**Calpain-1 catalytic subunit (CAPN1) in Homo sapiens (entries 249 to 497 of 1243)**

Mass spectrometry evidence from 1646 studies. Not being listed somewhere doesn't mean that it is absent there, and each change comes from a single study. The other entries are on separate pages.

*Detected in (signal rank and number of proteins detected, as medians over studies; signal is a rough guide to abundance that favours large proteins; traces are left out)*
- nasal mucosa | #320 of 2400 (2 studies, 280 to 360)
- hESC-derived organoids | #540 of 7200 (1 study)
- breast lobules | #190 of 900 (1 study)
- thoracic aorta | #530 of 6800 (1 study)
- KURAMOCHI cells | #460 of 5100 (1 study)
- A549 cells (Homo sapiens with Influenza B virus) | #470 of 5300 (1 study)
- HFFF-TERT fibroblasts (Homo sapiens with Vaccinia virus) | #540 of 6900 (2 studies, 540 to 550)
- HFF-1 cells (Homo sapiens with Human betaherpesvirus 5) | #460 of 5100 (1 study)
- Hs 766T cells | #320 of 2400 (2 studies, 260 to 380)
- vertebra | #490 of 5700 (1 study)
- skull bone marrow | #430 of 4300 (1 study)
- lymphoblastoid cells | #390 of 3600 (2 studies, 180 to 600)
- craniopharyngioma | #400 of 3600 (1 study)
- Panc-1 cells | #490 of 5600 (8 studies, middle half 420 to 780)
- skin-derived mast cells | #420 of 4100 (1 study)
- proximal tubular epithelial cells | #530 of 6400 (1 study)
- colorectal adenoma | #480 of 5200 (2 studies, 300 to 660)
- lung alveoli | #270 of 1700 (1 study)
- fibroblastic foci | #300 of 2000 (2 studies, 250 to 350)
- renal proximal tubular epithelial cells | #580 of 7500 (1 study)
- KBM-7 cells | #580 of 7500 (1 study)
- sputum | #250 of 1400 (4 studies, 210 to 300)
- leukemic stem/progenitor cells | #600 of 7800 (1 study)
- retinal pigment epithelium | #570 of 7100 (1 study)
- kidney cortex | #380 of 3100 (3 studies, 120 to 570)
- SW480 cells | #550 of 6500 (9 studies, middle half 470 to 570)
- inner limiting membrane | #180 of 670 (1 study)
- vertebral bone marrow | #190 of 760 (1 study)
- T24 cells | #450 of 4400 (4 studies, 220 to 1600)
- foreskin fibroblasts | #370 of 3000 (3 studies, 330 to 440)
- jejunal enterocytes | #540 of 6200 (1 study)
- saliva (microbial community with Homo sapiens) | #230 of 1100 (1 study)
- renal proximal tubular epithelial cells (Homo sapiens with BK polyomavirus) | #600 of 7500 (1 study)
- wound fluid | #190 of 750 (1 study)
- VM-Cub-1 cells | #340 of 2400 (1 study)
- aortic endothelial cells | #540 of 6100 (2 studies, 280 to 800)
- liver metastasis | #580 of 7000 (1 study)
- colon cancer cells | #540 of 6100 (1 study)
- PSN1 cells | #660 of 8900 (1 study)
- EGI-1 cells | #530 of 5800 (1 study)
- WM239A cells | #590 of 7200 (1 study)
- WI-38 cells | #350 of 2500 (1 study)
- HCT116 cells | #510 of 5300 (33 studies, middle half 300 to 660)
- UPMD2 cells | #400 of 3200 (1 study)
- ovarian clear cell carcinoma cells | #560 of 6100 (1 study)
- pancreatic stroma | #320 of 2000 (1 study)
- lung endothelial cells | #660 of 8500 (1 study)
- mural thrombus | #300 of 1700 (1 study)
- mature monocyte-derived dendritic cells (Homo sapiens with human herpesvirus 2) | #440 of 3800 (1 study)
- colon submucosa/wall | #390 of 3000 (1 study)
- iPSC-derived macrophages | #480 of 4500 (4 studies, 400 to 1200)
- Ewing sarcoma xenograft tumors (Homo sapiens with Mus musculus) | #540 of 5600 (1 study)
- ME-1 cells | #540 of 5800 (1 study)
- lung | #410 of 3200 (10 studies, middle half 300 to 450)
- prostate tumor orthograft (Homo sapiens with Mus musculus) | #390 of 3000 (1 study)
- HaCaT cells (Homo sapiens with Human alphaherpesvirus 1) | #550 of 5800 (1 study)
- dermal microvascular endothelial cells | #590 of 6700 (2 studies, 390 to 790)
- glomerulus | #290 of 1600 (6 studies, 220 to 510)
- MDA-MB-231-LM2 cells | #540 of 5600 (1 study)
- A549 cells (Homo sapiens with Influenza A virus) | #610 of 7100 (4 studies, 410 to 710)
- OPM-2 cells | #650 of 8100 (1 study)
- cardiac endothelial cells | #660 of 8400 (1 study)
- hTERT-BJ-5ta fibroblasts | #350 of 2300 (1 study)
- K562 cells | #560 of 5900 (24 studies, middle half 460 to 670)
- B cells | #390 of 2900 (3 studies, 260 to 460)
- UPMM2 cells | #400 of 3000 (1 study)
- decidua | #320 of 1900 (1 study)
- ascending colon | #350 of 2300 (1 study)
- ARPE-19 cells | #600 of 6600 (2 studies, 590 to 610)
- neuroepithelial stem cells | #420 of 3200 (1 study)
- kidney endothelial cells | #690 of 8500 (1 study)
- acute myeloid leukemia cells | #490 of 4300 (1 study)
- tumor | #590 of 6200 (1 study)
- liver endothelial cells | #690 of 8400 (1 study)
- coronary artery endothelial cells | #470 of 3900 (4 studies, 270 to 1300)
- CD8+ CAR-T cells | #610 of 6400 (1 study)
- MEG-01 cells | #650 of 7300 (2 studies, 630 to 670)
- MIA PaCa-2 cells | #540 of 5000 (12 studies, middle half 500 to 1100)
- T47D cells | #500 of 4300 (8 studies, middle half 380 to 790)
- mature scar | #290 of 1400 (1 study)
- Burkitt lymphoma tumor | #530 of 4900 (1 study)
- SW1710 cells | #390 of 2500 (1 study)
- gastric cancer cell lines | #670 of 7500 (1 study)
- head and neck squamous cell carcinoma tumor | #740 of 9200 (1 study)
- SK-OV-3 cells | #510 of 4400 (4 studies, 280 to 1500)
- drain fluid | #300 of 1500 (1 study)
- HFF-1 cells | #530 of 4700 (4 studies, 260 to 830)
- H226 cells | #440 of 3100 (1 study)
- brainstem | #490 of 4000 (1 study)
- NT2 cells | #610 of 6100 (2 studies, 510 to 700)
- ML-2 cells | #590 of 5800 (1 study)
- HEK293A cells | #520 of 4400 (1 study)
- iPSC-derived microglia | #540 of 4800 (4 studies, 240 to 840)
- CD4+ T cells | #560 of 5200 (4 studies, 350 to 1800)
- tonsil | #470 of 3600 (2 studies, 380 to 550)
- MCF10A cells | #530 of 4500 (10 studies, middle half 420 to 800)
- A549 cells | #620 of 6200 (30 studies, middle half 440 to 750)
- microglia | #670 of 7200 (1 study)
- OVSAHO cells | #560 of 5000 (1 study)
- SK-HEP-1 cells | #480 of 3600 (1 study)
- Caco-2 cells (Homo sapiens with Severe acute respiratory syndrome coronavirus 2) | #560 of 5100 (4 studies, 360 to 840)
- A431 cells | #620 of 6200 (4 studies, 350 to 1300)
- intervertebral disc | #300 of 1400 (1 study)
- amnion | #360 of 2100 (1 study)
- QBI-293 cells | #660 of 7000 (1 study)
- HUVEC-CS cells | #610 of 5900 (1 study)
- CD3+ T cells | #440 of 3100 (1 study)
- A549-ACE2 cells (Homo sapiens with Severe acute respiratory syndrome coronavirus 2) | #600 of 5700 (3 studies, 180 to 2300)
- prostate cancer organoids | #670 of 7100 (1 study)
- A549-ACE2 cells (Homo sapiens with Severe acute respiratory syndrome-related coronavirus) | #600 of 5700 (1 study)
- fibroblasts | #610 of 5700 (6 studies, 310 to 1700)
- OKF6/TERT1 cells | #520 of 4100 (1 study)
- TIG-3 cells | #660 of 6700 (1 study)
- bone marrow | #500 of 3800 (2 studies, 470 to 530)
- EA.hy926 cells | #710 of 7900 (2 studies, 570 to 860)
- tumor interstitial fluid | #300 of 1400 (2 studies)
- ReN-derived astrocytes | #390 of 2300 (1 study)
- oral squamous cell carcinoma tissue | #330 of 1700 (1 study)
- mobilized peripheral blood CD34+ cells | #740 of 8300 (1 study)
- OECM-1 cells | #660 of 6700 (1 study)
- KM12L4a cells | #610 of 5600 (1 study)
- carotid atherosclerotic plaque | #450 of 3000 (2 studies, 280 to 620)
- MRC-5 cells | #490 of 3500 (3 studies, 210 to 1100)
- A549-ACE2 cells | #620 of 5700 (3 studies, 220 to 2300)
- COR-L24 cells | #760 of 8500 (1 study)
- iPSC-derived neural cells | #750 of 8300 (1 study)
- cultured cancer cells | #750 of 8300 (1 study)
- dermal fibroblasts | #600 of 5300 (10 studies, middle half 360 to 820)
- skeletal muscle myotubes | #480 of 3400 (2 studies, 240 to 720)
- left atrial appendage | #390 of 2200 (1 study)
- OCI-Ly1 cells | #740 of 7900 (1 study)
- dermis | #400 of 2300 (3 studies, 290 to 420)
- paraganglioma | #490 of 3500 (1 study)
- pancreatic tumor stroma | #360 of 1900 (1 study)
- LPS141 cells | #680 of 6600 (1 study)
- hTERT RPE-1 cells | #700 of 7100 (3 studies, 390 to 860)
- intestinal organoids | #290 of 1200 (2 studies, 280 to 300)
- substantia nigra | #470 of 3200 (4 studies, 420 to 900)
- U-87 MG cells | #600 of 5200 (4 studies, 250 to 1500)
- iPSC-derived retinal pigment epithelium | #730 of 7600 (1 study)
- Ishikawa cells | #620 of 5400 (2 studies, 370 to 860)
- kidney | #460 of 3000 (9 studies, middle half 360 to 730)
- olfactory bulb | #460 of 3000 (2 studies, 430 to 500)
- CFPAC-1 cells | #400 of 2200 (2 studies, 380 to 410)
- coronary artery smooth muscle cells | #510 of 3600 (2 studies, 460 to 560)
- anus | #430 of 2600 (1 study)
- cardiac fibroblasts | #480 of 3200 (2 studies, 320 to 640)
- RPE1 cells | #470 of 3000 (6 studies, 240 to 1200)
- RS4;11 cells | #650 of 5800 (1 study)
- AML cells | #660 of 5800 (4 studies, 530 to 950)
- pelvis bone marrow | #640 of 5500 (1 study)
- OV231 cells | #730 of 7200 (1 study)
- HEL92.1.7 cells | #660 of 5800 (1 study)
- MFM223 and MDA-MB-231 cells | #720 of 6900 (1 study)
- adipocytes | #530 of 3700 (2 studies, 450 to 610)
- bone marrow-derived mesenchymal stromal cells | #220 of 650 (1 study)
- MNT-1 cells | #660 of 5800 (2 studies)
- lung airway cells | #340 of 1500 (1 study)
- HepAD38 cells | #580 of 4400 (1 study)
- blood outgrowth endothelial cells | #800 of 8300 (1 study)
- adipose-derived stem cells | #490 of 3100 (1 study)
- Hs 578T cells | #660 of 5600 (2 studies, 410 to 910)
- SNU-387 cells | #700 of 6300 (2 studies, 450 to 950)
- brown adipocytes | #490 of 3100 (1 study)
- iPSC-derived cardioids | #600 of 4600 (1 study)
- SW48 cells | #510 of 3400 (1 study)
- mesenchymal stem cells | #610 of 4800 (4 studies, 320 to 690)
- bone marrow mesenchymal stromal cells | #620 of 4800 (2 studies, 480 to 750)
- Purkinje cells | #520 of 3400 (1 study)
- MV4-11 cells | #710 of 6300 (6 studies, 430 to 1100)
- glioblastoma tumor | #500 of 3100 (1 study)
- meningioma | #290 of 1100 (3 studies, 270 to 330)
- colon organoids | #510 of 3300 (3 studies, 130 to 600)
- brain endothelial cells | #820 of 8500 (1 study)
- differentiated neurons | #500 of 3200 (1 study)
- epiretinal membrane | #300 of 1200 (1 study)
- monocyte-derived dendritic cells | #410 of 2100 (1 study)
- HaCaT cells | #430 of 2300 (10 studies, middle half 340 to 640)
- MOLM-13 cells | #620 of 4800 (4 studies, 420 to 740)
- skeletal muscle fibers | #420 of 2200 (7 studies, 300 to 920)
- SW620 cells | #640 of 5000 (6 studies, 560 to 920)
- myoblasts (Homo sapiens with Zika virus) | #510 of 3300 (1 study)
- appendix | #400 of 2000 (1 study)
- DU145 cells | #710 of 6200 (2 studies, 570 to 840)
- KM12SM cells | #730 of 6700 (1 study)
- RCC4 cells | #720 of 6300 (1 study)
- SGBS preadipocytes | #460 of 2600 (1 study)
- RC-K8 cells | #800 of 7800 (1 study)
- medulla oblongata | #490 of 2900 (1 study)
- SaOS-2 cells | #660 of 5400 (2 studies, 440 to 880)
- cerebral thrombus | #210 of 530 (1 study)
- low-grade serous ovarian carcinoma cell lines | #670 of 5500 (1 study)
- SW480 and SW620 cells | #550 of 3700 (1 study)
- lymphoma cell lines | #860 of 9100 (1 study)
- SCC61 cells | #520 of 3300 (1 study)
- pericytes (Homo sapiens with Human immunodeficiency virus 1 with Severe acute respiratory syndrome coronavirus 2) | #730 of 6500 (1 study)
- intervertebral disc (Homo sapiens with Mycobacterium tuberculosis) | #340 of 1400 (1 study)
- osteosarcoma cells | #770 of 7100 (1 study)
- nasal secretions | #340 of 1400 (1 study)
- regulatory T cells | #510 of 3100 (1 study)
- endometrial organoids | #300 of 1100 (1 study)
- brain | #610 of 4500 (4 studies, 520 to 1100)
- type 1 skeletal muscle fibers | #400 of 1900 (1 study)
- A1847 cells | #610 of 4400 (1 study)
- OVCAR-8 cells | #590 of 4100 (2 studies, 330 to 860)
- iPSC-derived astrocytes | #760 of 6800 (4 studies, 420 to 1300)
- premotor cortex | #560 of 3700 (1 study)
- BT-549 cells | #710 of 5900 (4 studies, 330 to 1200)
- HPDE cells | #460 of 2500 (1 study)
- HLE-B3 cells | #630 of 4600 (1 study)
- MDA-MB-415 cells | #590 of 4000 (1 study)
- fibroblasts (Homo sapiens with Murine respirovirus) | #800 of 7300 (1 study)
- IGROV1 cells | #670 of 5200 (1 study)
- bone marrow leukemic blasts | #440 of 2200 (1 study)
- NB4 cells | #660 of 4900 (2 studies, 650 to 660)
- iPSC-derived endothelial cells | #770 of 6700 (1 study)
- endothelial colony forming cells | #860 of 8300 (1 study)
- T cells | #580 of 3700 (7 studies, 290 to 1000)
- skeletal muscle | #430 of 2100 (17 studies, middle half 370 to 520)
- trophectoderm stem cells | #520 of 3000 (1 study)
- SK-BR-3 cells | #700 of 5600 (3 studies, 160 to 1400)
- lung microvascular endothelial cells | #640 of 4600 (1 study)
- HL-60 cells | #640 of 4600 (6 studies, 310 to 1300)
- U2OS cells | #670 of 5000 (19 studies, middle half 500 to 970)
- adrenal medulla | #470 of 2400 (1 study)
- MM.1S cells | #720 of 5600 (8 studies, middle half 620 to 790)
- conventional CD4+ T cells | #520 of 3000 (1 study)
- lymph node perfusate | #370 of 1500 (1 study)
- valve interstitial cells | #830 of 7600 (1 study)
- LGG275 astrocytoma cells | #700 of 5300 (1 study)
- iPS cells | #560 of 3400 (5 studies, 430 to 1000)
- DKFZ-BT40 cells | #720 of 5600 (1 study)
- surgical drain fluid | #400 of 1700 (1 study)
- LOUCY cells | #580 of 3600 (1 study)
- myoblasts | #500 of 2700 (2 studies, 490 to 520)
- femoral artery | #590 of 3600 (1 study)
- OCI-AML5 cells | #740 of 5900 (1 study)
- maternal-fetal contact region | #340 of 1200 (1 study)
- cerebellum | #600 of 3700 (5 studies, 510 to 1200)
- Caco-2 cells | #680 of 4900 (6 studies, 450 to 2400)
- uterosacral ligament | #290 of 870 (1 study)
- KGN cells | #620 of 4100 (3 studies, 450 to 640)
- THP-1 macrophages | #670 of 4800 (9 studies, middle half 610 to 830)
- spleen | #560 of 3200 (1 study)
- aortic smooth muscle cells | #710 of 5300 (1 study)
- 1BR3-hTERT cells | #840 of 7400 (1 study)
- induced pluripotent stem cells | #840 of 7200 (19 studies, middle half 740 to 1000)
- UT-7 cells | #760 of 5900 (1 study)
- terminal ileum | #390 of 1500 (1 study)